Murinoglobulin-1 (Mug1), Mus musculus

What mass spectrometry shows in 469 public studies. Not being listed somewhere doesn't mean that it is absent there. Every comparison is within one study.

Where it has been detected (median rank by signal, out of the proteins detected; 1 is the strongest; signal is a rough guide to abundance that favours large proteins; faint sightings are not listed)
synovial fluid; no. 5 of 2000 (1 study)
efferent mesenteric lymph; no. 5 of 350 (1 study)
afferent mesenteric lymph; no. 5 of 330 (1 study)
blood serum; no. 9 of 350 (7 studies, 6 to 16)
calvaria; no. 38 of 4600 (1 study)
ascites; no. 29 of 1500 (2 studies, 23 to 35)
blood plasma; no. 16 of 440 (19 studies, middle half 12 to 22)
subcutaneous white adipose tissue; no. 78 of 5900 (2 studies, 40 to 120)
C2C12 cells; no. 94 of 7200 (1 study)
cortical GFP-negative cells; no. 78 of 4700 (1 study)
pelvis; no. 94 of 6100 (1 study)
GT1-7 cells; no. 77 of 3700 (1 study)
epididymal white adipose tissue; no. 88 of 4600 (4 studies, 49 to 640)
forearm bone; no. 110 of 6400 (1 study)
peritoneal fluid; no. 17 of 160 (1 study)
subcutaneous adipose tissue; no. 150 of 6200 (2 studies, 87 to 220)
gonadal white adipose tissue; no. 63 of 1000 (1 study)
adipose tissue; no. 160 of 6500 (1 study)
cerebrospinal fluid; no. 59 of 900 (8 studies, middle half 34 to 68)
visceral adipose tissue; no. 160 of 6300 (2 studies, 130 to 190)
diaphragm; no. 160 of 6100 (1 study)
blood plasma (Mus musculus with Candida albicans); no. 43 of 450 (1 study)
gonadal adipose tissue; no. 180 of 6400 (1 study)
femur; no. 180 of 6200 (1 study)
neuroblastoma tumor; no. 210 of 8200 (2 studies, 160 to 260)
aortic arch; no. 88 of 1000 (2 studies, 57 to 120)
aorta; no. 150 of 2800 (6 studies, 96 to 1500)
urinary catheter (Mus musculus with Enterococcus faecalis); no. 34 of 140 (1 study)
bronchoalveolar lavage fluid; no. 61 of 320 (5 studies, 25 to 110)
brain interstitial fluid; no. 80 of 510 (1 study)
skin; no. 180 of 2600 (3 studies, 110 to 760)
heart infarct border zone; no. 200 of 2900 (1 study)
rectus femoris muscle; no. 190 of 2700 (1 study)
sciatic nerve; no. 260 of 4500 (5 studies, 220 to 1600)
oral lavage; no. 59 of 200 (1 study)
lung; no. 320 of 5400 (18 studies, middle half 130 to 790)
bone marrow; no. 390 of 7600 (2 studies, 220 to 560)
small mesenteric artery; no. 160 of 1100 (1 study)
muscle; no. 230 of 2200 (2 studies, 220 to 240)
brown adipose tissue; no. 300 of 3300 (11 studies, middle half 170 to 450)
flexor digitorum brevis muscle; no. 220 of 1700 (1 study)
heart left ventricle; no. 290 of 2900 (7 studies, 200 to 1400)
heart; no. 320 of 3400 (33 studies, middle half 220 to 520)
liver; no. 370 of 4300 (91 studies, middle half 260 to 580)
alveolar macrophages; no. 360 of 4000 (1 study)
hepatocytes; no. 420 of 5300 (4 studies, 99 to 580)
left atrium; no. 430 of 5300 (2 studies, 70 to 790)
saliva; no. 320 of 2700 (1 study)
thoracic aorta; no. 400 of 4400 (2 studies, 160 to 650)
right atrium; no. 460 of 5500 (2 studies, 58 to 860)
soleus muscle; no. 370 of 3500 (8 studies, middle half 260 to 700)
kidney; no. 460 of 4900 (20 studies, middle half 290 to 780)
tendon; no. 360 of 3000 (2 studies, 340 to 380)
middle cerebral artery; no. 220 of 1100 (1 study)
J774A.1 cells; no. 520 of 5900 (1 study)
spleen; no. 590 of 7400 (8 studies, middle half 410 to 870)
cochlea; no. 250 of 1300 (1 study)
tear fluid; no. 270 of 1300 (2 studies, 180 to 360)
kidney glomerulus; no. 700 of 8800 (1 study)
liver endothelial cells; no. 480 of 4100 (1 study)
dorsal root ganglion; no. 720 of 7900 (3 studies, 610 to 1200)
carotid artery; no. 150 of 300 (1 study)
left ventricle; no. 640 of 4700 (6 studies, 190 to 2100)
testis; no. 690 of 5500 (8 studies, middle half 390 to 1200)
primary myoblasts; no. 730 of 6000 (1 study)
seminal vesicle; no. 230 of 560 (1 study)
extensor digitorum longus muscle; no. 600 of 3400 (2 studies, 270 to 930)
gastrocnemius muscle; no. 550 of 2700 (7 studies, 340 to 900)
quadriceps muscle; no. 600 of 3100 (3 studies, 260 to 900)
submandibular gland; no. 690 of 3900 (1 study)
forepaw; no. 490 of 1800 (1 study)
right ventricle; no. 800 of 4800 (4 studies, 210 to 2100)
tibialis anterior muscle; no. 500 of 1900 (3 studies, 370 to 1000)
cecal submucosal edema; no. 540 of 2100 (1 study)
skeletal muscle; no. 670 of 3200 (15 studies, middle half 400 to 750)
ovary; no. 990 of 6900 (2 studies, 520 to 1500)
stomach; no. 1100 of 7400 (2 studies, 1000 to 1100)
lung tumor; no. 900 of 5000 (2 studies, 180 to 1600)
pancreatic islets; no. 1000 of 5900 (3 studies, 120 to 1400)
primary hepatocytes; no. 920 of 4900 (2 studies, 630 to 1200)
sublingual gland; no. 830 of 3900 (1 study)
cecal contents (microbial community with Mus musculus); no. 580 of 1800 (1 study)
pancreas; no. 1100 of 7000 (3 studies, 260 to 1300)
small intestine; no. 1100 of 6000 (2 studies)
glomeruli; no. 1400 of 9700 (1 study)
ileum; no. 1100 of 6100 (1 study)
intestinal epithelial cells; no. 1200 of 7300 (1 study)
thymus; no. 1300 of 7900 (2 studies, 1200 to 1400)
proximal colon; no. 1200 of 5900 (1 study)
amniotic fluid; no. 360 of 530 (1 study)
muscle-tendon junction; no. 930 of 3400 (1 study)
circle of Willis; no. 1000 of 4000 (1 study)
peripheral nerve; no. 890 of 2900 (1 study)
cornea; no. 560 of 1100 (1 study)
medial prefrontal cortex; no. 860 of 2400 (1 study)
distal colon; no. 1400 of 6000 (1 study)
triceps brachii muscle; no. 820 of 2000 (1 study)
large intestine; no. 1600 of 7300 (1 study)
colon; no. 1100 of 3700 (10 studies, middle half 860 to 1400)
hippocampal graft (Homo sapiens with Mus musculus); no. 1700 of 7600 (1 study)
embryo; no. 1500 of 5700 (1 study)
intestine; no. 1800 of 7600 (3 studies, 500 to 2400)
jejunum; no. 1800 of 7600 (2 studies, 610 to 3000)
hypothalamus; no. 1700 of 6200 (6 studies, 1400 to 2600)
thalamus; no. 2000 of 8800 (1 study)
lung neutrophils; no. 1400 of 4200 (1 study)
prostate; no. 1200 of 3100 (2 studies, 800 to 1600)
sperm; no. 1500 of 4200 (3 studies, 1100 to 2100)
glomerulus; no. 1700 of 5200 (4 studies, 240 to 2500)
gonadal white adipocytes; no. 2000 of 7600 (1 study)
olfactory bulb; no. 1300 of 3200 (2 studies, 490 to 2200)
cardiomyocytes; no. 1800 of 5800 (2 studies, 210 to 3400)
cerebellum; no. 1400 of 3300 (4 studies, 1100 to 3200)
spinal cord; no. 1400 of 3500 (3 studies, 1000 to 1900)
bone marrow-derived macrophages; no. 2000 of 6300 (5 studies, 190 to 4000)
splenic red pulp macrophages; no. 2000 of 6400 (1 study)
cerebral microvessels; no. 1200 of 2300 (1 study)
cecum; no. 1800 of 4200 (1 study)
liver sinusoidal endothelial cells; no. 2300 of 6500 (1 study)
peritoneal mast cells; no. 2000 of 4700 (1 study)
prefrontal cortex; no. 2200 of 5600 (4 studies, 920 to 3100)
brain; no. 2300 of 5800 (19 studies, middle half 1400 to 2800)
cerebral cortex; no. 2300 of 5900 (6 studies, 570 to 4100)
cortical thymic epithelial cells; no. 1600 of 2900 (1 study)
blood basophils; no. 1800 of 3700 (1 study)
spinal cord macrophages; no. 2800 of 8400 (1 study)
hepatoma cells; no. 3000 of 8600 (1 study)
blood myeloid cells; no. 2500 of 6000 (1 study)
colon (Mus musculus with Citrobacter rodentium); no. 2200 of 4700 (1 study)
colon epithelial cells; no. 2900 of 7700 (1 study)
hippocampus; no. 2300 of 4800 (15 studies, middle half 1700 to 2500)
frontal cortex; no. 2300 of 4200 (1 study)
midbrain; no. 2600 of 5100 (1 study)
oocytes; no. 2300 of 3900 (2 studies, 1000 to 3700)
mammary xenograft tumor (Homo sapiens with Mus musculus); no. 3400 of 8100 (1 study)
nucleus accumbens; no. 2800 of 5400 (1 study)
cortex; no. 2900 of 5400 (2 studies, 1900 to 4000)
liver-recruited macrophages; no. 2800 of 4600 (1 study)
striatum; no. 3100 of 5100 (3 studies, 2500 to 4000)
dentate gyrus; no. 3000 of 4700 (1 study)
peritoneal exudate cells; no. 3100 of 4700 (1 study)
bone marrow neutrophils; no. 2900 of 4200 (1 study)
kidney tubules; no. 3600 of 6100 (2 studies, 3200 to 4100)
brain endothelial cells; no. 4000 of 7200 (1 study)
bloodstream-form parasites (Trypanosoma brucei brucei with Mus musculus); no. 3600 of 5300 (1 study)
CGR8 cells; no. 3800 of 6000 (1 study)
retina; no. 4300 of 7300 (3 studies, 3100 to 4600)

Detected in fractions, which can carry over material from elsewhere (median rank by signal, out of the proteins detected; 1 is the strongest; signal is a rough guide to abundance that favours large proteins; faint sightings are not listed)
blood serum, glycoprotein enrichment; no. 11 of 600 (1 study)
blood serum, depleted of abundant proteins; no. 15 of 740 (5 studies, 4 to 79)
blood plasma, depleted of abundant proteins; no. 10 of 130 (2 studies, 6 to 13)
blood plasma, extracellular vesicles (Mus musculus with Homo sapiens with Plasmodium vivax); no. 17 of 250 (1 study)
lung, soluble fraction; no. 52 of 1900 (1 study)
blood plasma, extracellular vesicles; no. 54 of 1500 (3 studies, 24 to 250)
cerebrospinal fluid, depleted of abundant proteins; no. 23 of 220 (1 study)
blood serum, LDL; no. 32 of 400 (1 study)
lung, insoluble fraction; no. 78 of 2000 (1 study)
liver, post-nuclear supernatant; no. 110 of 3800 (1 study)
blood serum, chylomicrons; no. 35 of 320 (1 study)
blood serum, HDL; no. 52 of 610 (1 study)
blood serum, VLDL; no. 73 of 960 (1 study)
gastrocnemius muscle, soluble fraction; no. 160 of 4300 (1 study)
small intestine, extracellular vesicles; no. 79 of 900 (1 study)
reprogrammed hepatocytes, culture medium; no. 120 of 1700 (1 study)
heart, membranes; no. 210 of 4900 (1 study)
heart left ventricle, soluble fraction; no. 190 of 3800 (1 study)
hepatic stellate cells, membranes; no. 220 of 3900 (1 study)
blood serum, extracellular vesicles (Mus musculus with Leishmania infantum); no. 63 of 280 (1 study)
C2C12 cells, cytoplasm; no. 330 of 6900 (1 study)
blood plasma, VLDL; no. 66 of 240 (1 study)
lung, integral membranes; no. 220 of 2200 (1 study)
skeletal muscle, cytosol; no. 190 of 1500 (1 study)
Matrigel, extracellular matrix; no. 120 of 460 (1 study)
bone marrow neutrophils, neutrophil extracellular traps (Mus musculus with SFTS virus); no. 420 of 4200 (1 study)
liver, mitochondria; no. 300 of 1900 (6 studies, 80 to 690)
liver, cytoplasm; no. 700 of 6600 (1 study)
primary hepatocytes, insoluble fraction; no. 430 of 2200 (1 study)
placenta, extracellular vesicles; no. 330 of 1200 (1 study)
heart, mitochondria; no. 530 of 3000 (1 study)
liver, membranes; no. 650 of 3500 (1 study)
lung, nuclear extract; no. 1000 of 7400 (1 study)
liver, extracellular matrix; no. 660 of 2800 (1 study)
liver, nucleus; no. 720 of 2800 (1 study)
gonadal white adipocytes, culture medium; no. 1200 of 6900 (1 study)
bone marrow neutrophils, neutrophil extracellular traps; no. 1100 of 4600 (1 study)
liver, nuclear extract; no. 1500 of 6500 (1 study)
kidney, nuclear extract; no. 1800 of 7200 (1 study)
cerebral cortex, cytosol; no. 2000 of 8200 (1 study)

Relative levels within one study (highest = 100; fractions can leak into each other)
right atrium 100, left atrium 83, left ventricle 39, right ventricle 39
lung 100, liver 74, heart 70, skeletal muscle 50, down to cerebellum 33
liver 100, kidney 51, brain 24
tendon 100, skeletal muscle 26, muscle-tendon junction 20
cerebellum 100, hippocampus 50, cerebral cortex 34
liver 100, kidney 69, brain 24
subcutaneous white adipose tissue 100, gonadal adipose tissue 72, heart 58, bone marrow 40, down to large intestine 5
sciatic nerve 100, dorsal root ganglion 37, paw skin 26, dorsal spinal cord 8
fractions of 4T1 cells: small extracellular vesicles 100, motile vesicles 26, blebbisomes 7, large extracellular vesicles 2, down to 2800 g pellet 1

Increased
anti-CD40 (40 h) vs naive [B cells purified from lymph nodes of adult C57BL/6 mice]: 4.1× (n=3)
carbon black (162 µg, day 1) vs vehicle control [bronchoalveolar lavage fluid of mice after intratracheal instillation]: 4.6× (n=3)
Emc3 knockout vs floxed control [brown adipose tissue of mice]: 1.7× (n=3)
unstable plaque vs healthy plaque-free artery [carotid artery and aortic vessel segments of ApoE-/- C57BL/6J mice on a high-fat diet after tandem stenosis surgery]: 2.9× (n=8)
C. rodentium-attached vs non-attached cells, wild-type infection at 6 dpi [EpCAM+ colonic epithelial cells sorted from distal colon of C57BL/6 mice]: 2.4× (n=3)
C. rodentium-attached vs non-attached cells, CRM12 infection at 6 dpi [EpCAM+ colonic epithelial cells sorted from distal colon of C57BL/6 mice]: 2× (n=3)
anti-CD3 restimulation (4.5 h) vs IL-2 maintained unstimulated, both untreated [mouse cytotoxic T lymphocytes (CD8+ effector T cells) expanded in culture]: 1.7× (n=4)
treated vs untreated [distal colon of mice]: 1.8× (n=8)
unilateral ureteral obstruction vs sham operation [kidney of adult mice]: 2.2× (n=5)
4 weeks vs 1 week of age [kidney of C57BL/6J mice]: 3.3× (n=10)
CDAHFD vs regular chow [liver of mice]: 1.8× (n=6)
4 weeks vs 1 week of age [liver of C57BL/6J mice]: 15× (n=10)
p62 T352A knock-in vs p62 wild type, both with hepatocyte Atg7 knockout [cytoplasmic fraction of livers from 3-month-old C57BL/6 mice]: 3.1×
H5N1 NS1 mutant (7 d) vs mock [lungs of 22-week-old C57BL/6J mice]: 2.6× (n=3)
bleomycin vs saline, in Vcan heterozygous mice [lung tissue of mice]: 16× (n=3)
bleomycin (21 days) vs PBS, in wild type [lung of adult C57BL/6J mice]: 1.5× (n=3)
cerulein-induced acute pancreatitis vs sham [pancreas of mice]: 2.6× (n=6)
hormone pellet (8 weeks) vs untreated [prostate tissue of mice]: 4.6× (n=7)
treated vs untreated [proximal colon of mice]: 1.9× (n=8)
Pkp2 conditional knockout vs control [right ventricle of mice]: 1.6× (n=5)
skin incision vs sham [skin of mice]: 3.2× (n=3)
8 weeks vs 4 weeks of age [spleen of C57BL/6J mice]: 1.8× (n=10)
smooth muscle-specific LRP1 knockout vs wild type [superior mesenteric artery of 14-week-old mice]: 3.3× (n=4)
corneal abrasion (18 h) vs basal, in Pax6+/- mutant mice [tears of adult male mice]: 3.8× (n=5)
aged vs young, in males [tear fluid of C57BL/6 mice]: 3.9× (n=11)

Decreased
activated vs naive [primary B cells from mouse lymph nodes]: 2.1× (n=3)
LPS and IL-4 (24 h) vs naive [CD19+ B cells sorted from lymph nodes of adult C57BL/6 mice]: 1.9× (n=3)
anti-CD40 + IL-4 (40 h) vs naive [B cells purified from lymph nodes of adult C57BL/6 mice]: 1.9× (n=3)
anti-IgM + anti-CD40 (40 h) vs naive [B cells purified from lymph nodes of adult C57BL/6 mice]: 1.9× (n=3)
anti-IgM + anti-CD40 + IL-4 (40 h) vs naive [B cells purified from lymph nodes of adult C57BL/6 mice]: 4× (n=3)
anti-IgM + IL-4 (40 h) vs naive [B cells purified from lymph nodes of adult C57BL/6 mice]: 5.4× (n=3)
Candida albicans infection vs naive, in wild-type mice [blood plasma of C57BL/6J wild-type mice]: 1.6× (n=6)
yeast infection (72 h) vs naive, in wild-type mice [blood plasma of 8-week-old C57BL/6J wild-type mice]: 1.6× (n=6)
5 days after Trypanosoma brucei brucei infection vs before infection, in control Black mice [blood plasma of C57BL/6 (Black) mice]: 3.6× (n=4)
5 days after Trypanosoma brucei brucei infection vs before infection, in haptoglobin-knockout mice [blood plasma of haptoglobin-knockout mice]: 2.7× (n=4)
12 days after Trypanosoma brucei brucei infection vs before infection, in haptoglobin-knockout mice [blood plasma of haptoglobin-knockout mice]: 2.1× (n=3)
malaria-associated ARDS at 7 days post-infection vs uninfected control [serum of adult male DBA/2 mice]: 2.7× (n=4)
malaria-associated ARDS at 9 days post-infection vs uninfected control [serum of adult male DBA/2 mice]: 1.8× (n=4)
malaria-associated ARDS at 7 days post-infection vs uninfected control [DTT/ACN-treated serum of adult male DBA/2 mice]: 3× (n=4)
malaria-associated ARDS at 9 days post-infection vs uninfected control [DTT/ACN-treated serum of adult male DBA/2 mice]: 2.9× (n=4); this study has 2 more such comparisons
FOXK1 overexpression vs empty vector, both activated with CD3/CD28 for 48 h [primary CD4+ T cells from mice transduced with a Foxk1 vector vs primary CD4+ T cells from mice transduced with an empty vector]: 1.6× (n=4)
CD3/CD28 stimulation for 48 h vs not stimulated, Foxk1 knockout [CD8+ T cells from wild-type mice]: quantified only in KO unstimulated (n=4)
germ-free vs conventional microbiota [cecum of adult female C57BL/6J mice]: 5.2× (n=7)
neonatal vs normal-hearing adult [cochleae of male BALB/c mice vs cochleae of adult male BALB/c mice]: quantified only in Normal adult (n=3)
day 3 vs day 0 of reprogramming, wild-type [mouse embryonic fibroblasts and early iPSC colonies during reprogramming with Yamanaka factors]: 4.8× (n=3)
day 3 vs day 0 of reprogramming, CYLD-deficient [mouse embryonic fibroblasts and early iPSC colonies during reprogramming with Yamanaka factors]: 3.6× (n=3)
8 weeks high-fat diet vs 8 weeks regular chow [epididymal visceral white adipose tissue of mice]: 1.6× (n=5)
4 weeks high-fat diet then 4 weeks chow vs 8 weeks regular chow [epididymal visceral white adipose tissue of mice]: 2.2× (n=5)
Bud23 knockout (Mck-Cre) vs Cre-negative littermate control [hearts of 26-day-old Bud23 fl/fl mice]: 2.1× (n=3)
cardiomyocyte Rhot1/2 knockout vs control, at 4 weeks of age [left ventricular heart tissue of mice with cardiomyocyte-selective Rhot1/2 deletion or controls]: 1.3× (n=6)
Lrrc58 siRNA B vs scramble siRNA [primary hepatocytes isolated from mouse liver, cultured]: 1.5× (n=5)
old (20 months) vs young (3 months) [left atrium of male C57BL/6J mice]: 3.5× (n=5)
old (20 months) vs young (3 months) [left ventricle of male C57BL/6J mice]: 3.1× (n=5)
Slc6a6 (TauT) knockout vs wild type [Lin-negative leukemia stem cells sorted from spleens of leukemic mice]: 1.7× (n=5)
Apc/Smad4 intestinal cancer cachexia vs wild-type littermates, females [liver of C57BL/6N-background mice]: 1.5× (n=2)
Apc/Smad4 intestinal cancer cachexia vs wild-type littermates, males [liver of C57BL/6N-background mice]: 1.6× (n=2)
CCl4 vs olive oil control [liver of male C57BL/6 mice]: 1.4× (n=3)
HPRT1 DsiRNA lipid nanoparticles vs no lipid nanoparticles, LDLR knockout [liver of mice]: 1.5× (n=3)
IMT vs vehicle, both on a chow diet [ultrapure mitochondria isolated from liver of adult male C57BL/6N mice on a chow diet]: 1.9× (n=3)
liver-specific Lonp1 knockout vs wild type [liver of mice]: 6.3× (n=3)
hepatocyte-specific Atg7 knockout vs control [cytoplasmic fraction of livers from 3-month-old C57BL/6 mice]: 2.9×
C26 tumour-bearing cachexia vs PBS control, both vehicle-treated [liver of adult male CD2F1 mice]: 1.8× (n=4)
long-acting glucagon analogue vs vehicle, chow diet [liver of mice]: 2.1× (n=4)
partial hepatectomy vs control [liver of mice]: 1.7× (n=7)
Adh5 knockout vs wild type, both bleomycin-treated [lung of adult C57BL/6J mice]: 1.3× (n=3)
Bothrops jararaca venom (24 h) vs saline [lung of mice]: 1.6× (n=6)
Neisseria OMVs (50 µg/mL, 24 h) vs PBS [mouse macrophages in culture]: 3.4× (n=3)
24 h 2D culture of primary hepatocytes vs whole liver [primary hepatocytes isolated from liver of adult male C57BL/6NTac mice and 2D-cultured vs liver of adult male C57BL/6NTac mice]: 2× (n=8)
old (20 months) vs young (3 months) [right ventricle of male C57BL/6J mice]: 2.6× (n=5)
female vs male, in aged mice [tear fluid of C57BL/6 mice]: 2× (n=9)
human aromatase overexpression (AROM+) vs wild type [testis of 11-month-old male mice]: 2.7× (n=3)
old (20 months) vs young (3 months) [ventricular septum of male C57BL/6J mice]: 3.8× (n=5)

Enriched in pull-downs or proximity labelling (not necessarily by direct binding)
ER-targeted TurboID vs control AAV [streptavidin pull-downs of blood plasma from mice with hepatocyte-targeted AAV-TBG TurboID]: 3.7× (n=3)
membrane-tethered TurboID vs control AAV [streptavidin pull-downs of blood plasma from mice with hepatocyte-targeted AAV-TBG TurboID]: 3.7× (n=3)

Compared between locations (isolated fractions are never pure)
MoVes vs small EVs [extracellular vesicles from mouse 4T1 breast cancer cells]: 3.2× lower (n=3)
MoVes vs large EVs [extracellular vesicles from mouse 4T1 breast cancer cells]: 13× higher (n=3)
dorsal spinal cord vs dorsal root ganglia [Mus musculus]: 4.4× lower (n=6)
heart vs skeletal muscle [Mus musculus]: 1.3× higher (n=4)
kidney vs brain [Mus musculus]: 2.1× higher (n=2)
kidney vs brain [Mus musculus]: 2.9× higher (n=2)
kidney vs liver, ZT7 [Mus musculus nuclear extract]: 1.7× lower (n=3)
kidney vs liver, ZT10 [Mus musculus nuclear extract]: 3.4× lower (n=3)
left atrium vs left ventricle [heart tissue of mice]: 1.9× higher (n=3)
lobule layer 8 vs lobule layer 1 [hepatocytes sorted by CD73 and E-cadherin from mouse liver]: 1.7× lower (n=5)
liver vs kidney [Mus musculus]: 1.5× higher (n=4)
liver vs brain [Mus musculus]: 4.2× higher (n=2)
lung vs liver, ZT7 [Mus musculus nuclear extract]: 1.7× higher (n=3)
sorted mast cells vs total peritoneal exudate cells [Mus musculus]: 4.1× higher (n=6)
right atrium vs right ventricle [heart tissue of mice]: 2.2× higher (n=3)
tendon vs central muscle [soleus muscle of mice, dissected into parts]: 3.4× higher (n=4)
tendon vs muscle-tendon junction [soleus muscle of mice, dissected into parts]: 4.4× higher (n=4)